# Ube2z, Ubiquitin-conjugating enzyme E2 Z, Rattus norvegicus [Q3B7D1]

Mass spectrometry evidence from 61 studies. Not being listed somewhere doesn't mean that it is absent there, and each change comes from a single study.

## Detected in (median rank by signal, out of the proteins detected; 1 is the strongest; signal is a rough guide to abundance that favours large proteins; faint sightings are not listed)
* NR8383 cells: #670 of 3700 (2 studies, 540 to 800)
* NR8383 macrophages: #490 of 1300 (1 study)
* submandibular gland: #930 of 4700 (1 study)
* INS-1E cells: #1200 of 6300 (2 studies, 1000 to 1500)
* C6 cells: #620 of 1300 (1 study)
* INS-1 832/13 cells: #1000 of 3200 (1 study)
* cultured neuronal cells: #1400 of 6300 (1 study)
* PC12 cells: #1100 of 3600 (3 studies, 820 to 1200)
* RCS cells: #1100 of 3400 (1 study)
* bone marrow mesenchymal stromal cells: #1700 of 7300 (1 study)
* oligodendrocyte precursor cells: #1200 of 3400 (1 study)
* INS-1 cells: #1500 of 5000 (1 study)
* lung: #1700 of 5100 (3 studies, 1400 to 2900)
* prostate: #1500 of 3900 (1 study)
* spleen: #1300 of 2600 (1 study)
* kidney: #1800 of 5100 (4 studies, 1500 to 3000)
* heart primordium: #2100 of 7200 (1 study)
* testis: #1400 of 2900 (3 studies, 1200 to 2600)
* primary hepatocytes: #1200 of 2200 (1 study)
* primitive heart tube: #2200 of 7100 (1 study)
* cortical neurons: #1900 of 4700 (1 study)
* lateral septum: #1700 of 3800 (1 study)
* trigeminal ganglion: #1900 of 4800 (1 study)
* Sertoli cells: #1900 of 4400 (1 study)
* hippocampus: #2200 of 5600 (5 studies, 740 to 2900)
* spinal cord: #2200 of 5500 (4 studies, 1700 to 2900)
* thymus: #1900 of 3800 (1 study)
* cardiomyocytes: #2100 of 4700 (2 studies, 1600 to 2500)
* liver: #1900 of 3400 (6 studies, 1400 to 2300)
* glomerulus: #2500 of 6200 (1 study)
* heart: #2200 of 4600 (5 studies, 1700 to 3500)
* nucleus accumbens: #2500 of 5900 (2 studies, 2500 to 2600)
* medial prefrontal cortex: #2300 of 4500 (1 study)
* astrocytes: #2100 of 3700 (1 study)
* medial amygdala: #2400 of 4500 (1 study)
* heart left ventricle: #2100 of 3400 (1 study)
* frontal cortex: #2900 of 5800 (2 studies, 2200 to 3500)
* brain: #2200 of 3200 (5 studies, 1400 to 2700)
* kidney tubules: #2900 of 5900 (1 study)
* neocortex: #2200 of 3300 (1 study)
* spermatocytes: #2700 of 4300 (1 study)
* neurointermediate lobe of pituitary: #3600 of 7400 (2 studies, 3300 to 3900)
* right atrium: #3200 of 5700 (1 study)
* left ventricle: #3100 of 5400 (1 study)
* spermatids: #2800 of 4200 (1 study)
* right ventricle: #3200 of 5300 (1 study)
* left atrium: #3400 of 5600 (1 study)
* cerebellar white matter: #3200 of 4900 (1 study)
* cerebellum molecular layer: #3400 of 5100 (1 study)

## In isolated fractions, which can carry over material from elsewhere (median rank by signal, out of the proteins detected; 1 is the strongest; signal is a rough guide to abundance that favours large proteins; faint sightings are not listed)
* INS-1E cells, cytoplasm: #920 of 6800 (1 study)

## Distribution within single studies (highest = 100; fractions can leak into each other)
* fractions of INS-1E cells: cytoplasm 100, whole 50, nucleus 3, membranes 2

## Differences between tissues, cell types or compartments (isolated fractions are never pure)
* Rattus norvegicus INS-1E cells; cytoplasm vs total lysate: 1.6-fold higher (n=3)
* Rattus norvegicus INS-1E cells; membrane fraction vs total lysate: 30-fold lower (n=3)
* Rattus norvegicus INS-1E cells; nucleus vs total lysate: 16-fold lower (n=3)
* Rattus norvegicus; testis vs liver, both fresh frozen: 1.7-fold higher (n=4)
* Rattus norvegicus; testis vs kidney: 2.1-fold higher (n=4)